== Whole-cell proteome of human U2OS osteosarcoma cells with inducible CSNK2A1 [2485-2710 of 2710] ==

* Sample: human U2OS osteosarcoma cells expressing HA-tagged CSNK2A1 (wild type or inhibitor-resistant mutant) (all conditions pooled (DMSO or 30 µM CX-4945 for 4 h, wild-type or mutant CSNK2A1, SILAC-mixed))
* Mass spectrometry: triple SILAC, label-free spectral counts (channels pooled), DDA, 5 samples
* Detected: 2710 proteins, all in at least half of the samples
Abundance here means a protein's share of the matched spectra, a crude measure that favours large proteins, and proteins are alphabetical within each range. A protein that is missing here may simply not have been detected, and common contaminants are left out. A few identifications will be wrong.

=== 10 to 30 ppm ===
* ABCA2 (ATP-binding cassette sub-family A member 2) [Q9BZC7]
* ABCB7 (Iron-sulfur clusters transporter ABCB7, mitochondrial) [O75027]
* ACSL4 (Long-chain-fatty-acid--CoA ligase 4) [O60488]
* AFG2B (ATPase family gene 2 protein homolog B) [Q9BVQ7]
* AKAP8L (A-kinase anchor protein 8-like) [Q9ULX6]
* ALDH5A1 (Succinate-semialdehyde dehydrogenase, mitochondrial) [P51649]
* ALG2 (Alpha-1,3/1,6-mannosyltransferase ALG2) [Q9H553]
* ANAPC7 (Anaphase-promoting complex subunit 7) [Q9UJX3]
* ANKZF1 (tRNA endonuclease ANKZF1) [Q9H8Y5]
* APBB2 (Amyloid beta precursor protein binding family B member 2) [Q92870]
* ARAF (Serine/threonine-protein kinase A-Raf) [P10398]
* ARFGEF2/ARFGEF1 (Brefeldin A-inhibited guanine nucleotide-exchange protein 2) [Q9Y6D5]
* ARHGAP5 (Rho GTPase-activating protein 5) [Q13017]
* ARID1A (AT-rich interactive domain-containing protein 1A) [O14497]
* ARL1 (ADP-ribosylation factor-like protein 1) [P40616]
* ARMC1 (Armadillo repeat-containing protein 1) [Q9NVT9]
* ARMC10 (Armadillo repeat-containing protein 10) [Q8N2F6]
* ARRB2 (Beta-arrestin-2) [P32121]
* ASAP1 (Arf-GAP with SH3 domain, ANK repeat and PH domain-containing protein 1) [Q9ULH1]
* ATE1 (Arginyl-tRNA--protein transferase 1) [O95260]
* ATG3 (Ubiquitin-like-conjugating enzyme ATG3) [Q9NT62]
* ATG4B (Cysteine protease ATG4B) [Q9Y4P1]
* BARGIN/SH3BP1 (Bargin) [Q6ZT62]
* BCAS2 (Pre-mRNA-splicing factor SPF27) [O75934]
* BHLHE40 (Class E basic helix-loop-helix protein 40) [O14503]
* BRCC3 (Lys-63-specific deubiquitinase BRCC36) [P46736]
* BRD4/BRD3 (Bromodomain-containing protein 4) [O60885]
* CAAP1 (Caspase activity and apoptosis inhibitor 1) [Q9H8G2]
* CASP6 (Caspase-6) [P55212]
* CASP8 (Caspase-8) [Q14790]
* CCDC124 (Coiled-coil domain-containing protein 124) [Q96CT7]
* CCDC97 (Coiled-coil domain-containing protein 97) [Q96F63]
* CCNH (Cyclin-H) [P51946]
* CCNY (Cyclin-Y) [Q8ND76]
* CD70 (CD70 antigen) [P32970]
* CDC123 (Translation initiation factor eIF2 assembly protein) [O75794]
* CDC23 (Cell division cycle protein 23 homolog) [Q9UJX2]
* CDC42EP1 (Cdc42 effector protein 1) [Q00587]
* CDC45 (Cell division control protein 45 homolog) [O75419]
* CDCA2 (Cell division cycle-associated protein 2) [Q69YH5]
* CDK5RAP3 (CDK5 regulatory subunit-associated protein 3) [Q96JB5]
* CEP43 (Centrosomal protein 43) [O95684]
* CIP2A (Protein CIP2A) [Q8TCG1]
* CLCC1 (Chloride channel CLIC-like protein 1) [Q96S66]
* CLEC3B (Tetranectin) [P05452]
* CLTA (Clathrin light chain A) [P09496]
* CMSS1 (Protein CMSS1) [Q9BQ75]
* CMTR1 (Cap-specific mRNA (nucleoside-2'-O-)-methyltransferase 1) [Q8N1G2]
* COX7A2L (Cytochrome c oxidase subunit 7A2-like, mitochondrial) [O14548]
* CPA4 (Carboxypeptidase A4) [Q9UI42]
* CPPED1 (Serine/threonine-protein phosphatase CPPED1) [Q9BRF8]
* CPT2 (Carnitine O-palmitoyltransferase 2, mitochondrial) [P23786]
* CTIF (CBP80/20-dependent translation initiation factor) [O43310]
* CXADR (Coxsackievirus and adenovirus receptor) [P78310]
* CYP51A1 (Lanosterol 14-alpha demethylase) [Q16850]
* DCAF1 (DDB1- and CUL4-associated factor 1) [Q9Y4B6]
* DDX51 (ATP-dependent RNA helicase DDX51) [Q8N8A6]
* DGKA (Diacylglycerol kinase alpha) [P23743]
* DLC1 (Rho GTPase-activating protein 7) [Q96QB1]
* DLG1 (Disks large homolog 1) [Q12959]
* DNAJC2 (DnaJ homolog subfamily C member 2) [Q99543]
* DPH1 (2-(3-amino-3-carboxypropyl)histidine synthase subunit 1) [Q9BZG8]
* DPH5 (Diphthine methyl ester synthase) [Q9H2P9]
* DPP7 (Dipeptidyl peptidase 2) [Q9UHL4]
* DRAP1 (Dr1-associated corepressor) [Q14919]
* DUS3L (tRNA-dihydrouridine(47) synthase [NAD(P)(+)]-like) [Q96G46]
* DYNC1LI2 (Cytoplasmic dynein 1 light intermediate chain 2) [O43237]
* EFCAB5 (EF-hand calcium-binding domain-containing protein 5) [A4FU69]
* EIF1AD (Probable RNA-binding protein EIF1AD) [Q8N9N8]
* EML3 (Echinoderm microtubule-associated protein-like 3) [Q32P44]
* EPN1 (Epsin-1) [Q9Y6I3]
* EPS15 (Epidermal growth factor receptor substrate 15) [P42566]
* EXOC2 (Exocyst complex component 2) [Q96KP1]
* EXOC4 (Exocyst complex component 4) [Q96A65]
* EXOC7 (Exocyst complex component 7) [Q9UPT5]
* EXOG (Nuclease EXOG, mitochondrial) [Q9Y2C4]
* FADD (FAS-associated death domain protein) [Q13158]
* FAF1 (FAS-associated factor 1) [Q9UNN5]
* FAM111B (Serine protease FAM111B) [Q6SJ93]
* FAM50A/FAM50B (Protein FAM50A) [Q14320]
* FCF1 (rRNA-processing protein FCF1 homolog) [Q9Y324]
* FMNL1/FMNL2 (Formin-like protein 1) [O95466]
* FOSL2 (Fos-related antigen 2) [P15408]
* FOXK1 (Forkhead box protein K1) [P85037]
* FSD1 (Fibronectin type III and SPRY domain-containing protein 1) [Q9BTV5]
* FXR2/FMR1 (RNA-binding protein FXR2) [P51116]
* GAN (Gigaxonin) [Q9H2C0]
* GNL1 (Guanine nucleotide-binding protein-like 1) [P36915]
* GOLGA4 (Golgin subfamily A member 4) [Q13439]
* GOLPH3 (Golgi phosphoprotein 3) [Q9H4A6]
* GOPC (Golgi-associated PDZ and coiled-coil motif-containing protein) [Q9HD26]
* GRIPAP1 (GRIP1-associated protein 1) [Q4V328]
* GTPBP10 (GTP-binding protein 10) [A4D1E9]
* HERC1 (Probable E3 ubiquitin-protein ligase HERC1) [Q15751]
* HEXB (Beta-hexosaminidase subunit beta) [P07686]
* HIP1 (Huntingtin-interacting protein 1) [O00291]
* HK2 (Hexokinase-2) [P52789]
* HSD17B11 (Estradiol 17-beta-dehydrogenase 11) [Q8NBQ5]
* HSPA13 (Heat shock 70 kDa protein 13) [P48723]
* IDI1 (Isopentenyl-diphosphate Delta-isomerase 1) [Q13907]
* INTS13 (Integrator complex subunit 13) [Q9NVM9]
* IWS1 (Protein IWS1 homolog) [Q96ST2]
* JUP (Junction plakoglobin) [P14923]
* KIF1C/KIF16B/KIF13A/… (Kinesin-like protein KIF1C) [O43896]
* KIF21A (Kinesin-like protein KIF21A) [Q7Z4S6]
* KIFBP (KIF-binding protein) [Q96EK5]
* KRR1 (KRR1 small subunit processome component homolog) [Q13601]
* KTI12 (Protein KTI12 homolog) [Q96EK9]
* LACTB (Serine beta-lactamase-like protein LACTB, mitochondrial) [P83111]
* LAMC1 (Laminin subunit gamma-1) [P11047]
* LAMTOR3 (Ragulator complex protein LAMTOR3) [Q9UHA4]
* LEO1 (RNA polymerase-associated protein LEO1) [Q8WVC0]
* LIG3 (DNA ligase 3) [P49916]
* LIN7C (Protein lin-7 homolog C) [Q9NUP9]
* LMO7 (LIM domain only protein 7) [Q8WWI1]
* LZTFL1 (Leucine zipper transcription factor-like protein 1) [Q9NQ48]
* MACROH2A2 (Core histone macro-H2A.2) [Q9P0M6]
* MAK16 (Protein MAK16 homolog) [Q9BXY0]
* MAP2K4 (Dual specificity mitogen-activated protein kinase kinase 4) [P45985]
* MCCC2 (Methylcrotonoyl-CoA carboxylase beta chain, mitochondrial) [Q9HCC0]
* METTL3 (N(6)-adenosine-methyltransferase catalytic subunit METTL3) [Q86U44]
* MFN2 (Mitofusin-2) [O95140]
* MGME1 (Mitochondrial genome maintenance exonuclease 1) [Q9BQP7]
* MICU1 (Calcium uptake protein 1, mitochondrial) [Q9BPX6]
* MOB4 (MOB-like protein phocein) [Q9Y3A3]
* MPI (Mannose-6-phosphate isomerase) [P34949]
* MRPL22 (Large ribosomal subunit protein uL22m) [Q9NWU5]
* MRPL48 (Large ribosomal subunit protein mL48) [Q96GC5]
* MRPS30 (Large ribosomal subunit protein mL65) [Q9NP92]
* MUC16 (Mucin-16) [Q8WXI7]
* MYEF2 (Myelin expression factor 2) [Q9P2K5]
* MYH13 (Myosin-13) [Q9UKX3]
* MYH14 (Myosin-14) [Q7Z406]
* MYO18A (Unconventional myosin-XVIIIa) [Q92614]
* MYO1E (Unconventional myosin-Ie) [Q12965]
* NACC1 (Nucleus accumbens-associated protein 1) [Q96RE7]
* NAF1 (H/ACA ribonucleoprotein complex non-core subunit NAF1) [Q96HR8]
* NCAM1 (Neural cell adhesion molecule 1) [P13591]
* NECAP1 (Adaptin ear-binding coat-associated protein 1) [Q8NC96]
* NEDD4 (E3 ubiquitin-protein ligase NEDD4) [P46934]
* NME3 (Nucleoside diphosphate kinase 3) [Q13232]
* NVL (Nuclear valosin-containing protein-like) [O15381]
* OTUD6B (Deubiquitinase OTUD6B) [Q8N6M0]
* PARN (Poly(A)-specific ribonuclease PARN) [O95453]
* PEX5 (Peroxisomal targeting signal 1 receptor) [P50542]
* PFDN2 (Prefoldin subunit 2) [Q9UHV9]
* PHF3 (PHD finger protein 3) [Q92576]
* PHLDB1 (Pleckstrin homology-like domain family B member 1) [Q86UU1]
* PIN1P1/PIN1 (Putative PIN1-like protein) [O15428]
* PKN1 (Serine/threonine-protein kinase N1) [Q16512]
* PLCD3 (1-phosphatidylinositol 4,5-bisphosphate phosphodiesterase delta-3) [Q8N3E9]
* PLIN2 (Perilipin-2) [Q99541]
* POLR2C (DNA-directed RNA polymerase II subunit RPB3) [P19387]
* POLR3A (DNA-directed RNA polymerase III subunit RPC1) [O14802]
* POU2F2/POU2F1/POU2F3 (POU domain, class 2, transcription factor 2) [P09086]
* PPFIA1 (Liprin-alpha-1) [Q13136]
* PPIE (Peptidyl-prolyl cis-trans isomerase E) [Q9UNP9]
* PRCC (Proline-rich protein PRCC) [Q92733]
* PRKCG/PRKCB/PRKCA (Protein kinase C gamma type) [P05129]
* PRMT3 (Protein arginine N-methyltransferase 3) [O60678]
* PRRC2B (Protein PRRC2B) [Q5JSZ5]
* PSMG3 (Proteasome assembly chaperone 3) [Q9BT73]
* PUS7 (Pseudouridylate synthase 7 homolog) [Q96PZ0]
* RAB12 (Ras-related protein Rab-12) [Q6IQ22]
* RAB3GAP2 (Rab3 GTPase-activating protein non-catalytic subunit) [Q9H2M9]
* RABL6 (Rab-like protein 6) [Q3YEC7]
* RAD18 (E3 ubiquitin-protein ligase RAD18) [Q9NS91]
* RAP1A (Ras-related protein Rap-1A) [P62834]
* RAPH1 (Ras-associated and pleckstrin homology domains-containing protein 1) [Q70E73]
* RB1 (Retinoblastoma-associated protein) [P06400]
* RBM15 (RNA-binding protein 15) [Q96T37]
* RBM5 (RNA-binding protein 5) [P52756]
* RBM7 (RNA-binding protein 7) [Q9Y580]
* REEP5 (Receptor expression-enhancing protein 5) [Q00765]
* RIF1 (Telomere-associated protein RIF1) [Q5UIP0]
* RIPOR1 (Rho family-interacting cell polarization regulator 1) [Q6ZS17]
* RNF114 (E3 ubiquitin-protein ligase RNF114) [Q9Y508]
* RNF20 (E3 ubiquitin-protein ligase BRE1A) [Q5VTR2]
* RPAP1 (RNA polymerase II-associated protein 1) [Q9BWH6]
* RPL35 (Large ribosomal subunit protein uL29) [P42766]
* RPLP1 (Large ribosomal subunit protein P1) [P05386]
* SCAMP2 (Secretory carrier-associated membrane protein 2) [O15127]
* SDAD1 (Protein SDA1 homolog) [Q9NVU7]
* SDCBP (Syntenin-1) [O00560]
* SEC14L2 (SEC14-like protein 2) [O76054]
* SEC24A/SEC24B (Protein transport protein Sec24A) [O95486]
* SEC63 (Translocation protein SEC63 homolog) [Q9UGP8]
* SEPTIN5 (Septin-5) [Q99719]
* SHROOM3 (Protein Shroom3) [Q8TF72]
* SIPA1L1 (Signal-induced proliferation-associated 1-like protein 1) [O43166]
* SKA3 (Spindle and kinetochore-associated protein 3) [Q8IX90]
* SLC35F2 (Solute carrier family 35 member F2) [Q8IXU6]
* SLC39A10 (Zinc transporter ZIP10) [Q9ULF5]
* SMAD4 (Mothers against decapentaplegic homolog 4) [Q13485]
* SMAD5 (Mothers against decapentaplegic homolog 5) [Q99717]
* SMG8 (Nonsense-mediated mRNA decay factor SMG8) [Q8ND04]
* SP100/SP140L (Nuclear autoantigen Sp-100) [P23497]
* SPARC (SPARC) [P09486]
* SPG21 (Maspardin) [Q9NZD8]
* SREK1 (Splicing regulatory glutamine/lysine-rich protein 1) [Q8WXA9]
* STAM (Signal transducing adapter molecule 1) [Q92783]
* STRN3 (Striatin-3) [Q13033]
* SUPV3L1 (ATP-dependent RNA helicase SUPV3L1, mitochondrial) [Q8IYB8]
* TBC1D1 (TBC1 domain family member 1) [Q86TI0]
* TBC1D13 (TBC1 domain family member 13) [Q9NVG8]
* TENT4B (Terminal nucleotidyltransferase 4B) [Q8NDF8]
* THY1 (Thy-1 membrane glycoprotein) [P04216]
* TMEM40 (Transmembrane protein 40) [Q8WWA1]
* TNS1 (Tensin-1) [Q9HBL0]
* TP53RK (EKC/KEOPS complex subunit TP53RK) [Q96S44]
* TRA2A (Transformer-2 protein homolog alpha) [Q13595]
* TRIM33 (E3 ubiquitin-protein ligase TRIM33) [Q9UPN9]
* TRRAP (Transformation/transcription domain-associated protein) [Q9Y4A5]
* UCK2 (Uridine-cytidine kinase 2) [Q9BZX2]
* USP28 (Ubiquitin carboxyl-terminal hydrolase 28) [Q96RU2]
* VAV2 (Guanine nucleotide exchange factor VAV2) [P52735]
* VIRMA (Protein virilizer homolog) [Q69YN4]
* VPS25 (Vacuolar protein-sorting-associated protein 25) [Q9BRG1]
* VRK2 (Serine/threonine-protein kinase VRK2) [Q86Y07]
* WASF1 (Actin-binding protein WASF1) [Q92558]
* WDR11 (WD repeat-containing protein 11) [Q9BZH6]
* WDR44 (WD repeat-containing protein 44) [Q5JSH3]
* WDR70 (WD repeat-containing protein 70) [Q9NW82]
* XPC (DNA repair protein complementing XP-C cells) [Q01831]
* YJU2 (Splicing factor YJU2) [Q9BW85]
* ZC3H14 (Zinc finger CCCH domain-containing protein 14) [Q6PJT7]